**LOC119868838, Septin-2, Canis lupus**

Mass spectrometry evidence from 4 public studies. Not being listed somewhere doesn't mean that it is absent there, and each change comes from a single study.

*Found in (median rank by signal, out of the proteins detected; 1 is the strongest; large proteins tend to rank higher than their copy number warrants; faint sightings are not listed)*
- endothelial colony-forming cells  rank 410 of 7200 (1 study)
- SI-6 cells (Canis lupus familiaris with Influenza A virus)  rank 680 of 1300 (1 study)
- MDCK cells (Canis lupus familiaris with Influenza A virus)  rank 680 of 1300 (1 study)

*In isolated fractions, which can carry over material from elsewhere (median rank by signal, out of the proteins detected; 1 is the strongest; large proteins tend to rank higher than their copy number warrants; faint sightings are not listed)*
- MDCK cells, extracellular vesicles  rank 130 of 570 (1 study)
- adipose-derived mesenchymal stem cells, culture medium  rank 210 of 770 (1 study)